Compounds identified in a commercial natural products standard mix by LC-MS/MS

A commercial pool of purified natural product compounds was analysed by liquid chromatography–tandem mass spectrometry using data-dependent acquisition (DDA). In DDA the instrument picks the most intense ions in each survey scan for fragmentation. Different DDA settings were compared to find which yields the most useful fragment spectra. Compounds were named by matching these spectra against reference libraries.

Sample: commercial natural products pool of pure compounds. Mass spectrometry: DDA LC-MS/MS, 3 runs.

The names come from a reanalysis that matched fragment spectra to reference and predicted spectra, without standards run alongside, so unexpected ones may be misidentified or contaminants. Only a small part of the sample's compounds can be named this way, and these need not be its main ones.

| name | runs found in |
| --- | --- |
| 1,4a-Dimethyl-9-oxo-7-propan-2-yl-3,4,10,10a-tetrahydro-2H-phenanthrene-1-carboxylic acid | 3/3 |
| Antimycin A | 3/3 |
| Bufalin | 3/3 |
| Catharanthine | 3/3 |
| Dechlorogriseofulvin | 3/3 |
| Dihydroactinidiolide | 3/3 |
| Forskolin | 3/3 |
| Josamycin | 3/3 |
| Midecamycin | 3/3 |
| Negamycin | 3/3 |
| Spiramycin | 3/3 |
| Yohimbine | 3/3 |
| Antimycin A3 | 2/3 |

The matches cover several structural classes found in such libraries. They include 16-membered macrolide antibiotics (josamycin, midecamycin, spiramycin), indole alkaloids (catharanthine, yohimbine), the labdane diterpene forskolin, the cardiotonic bufadienolide bufalin and the oxidised resin acid 7-oxodehydroabietic acid. Antimycin A is a family of closely related congeners, so antimycin A and antimycin A3 may reflect one or more components of the same standard.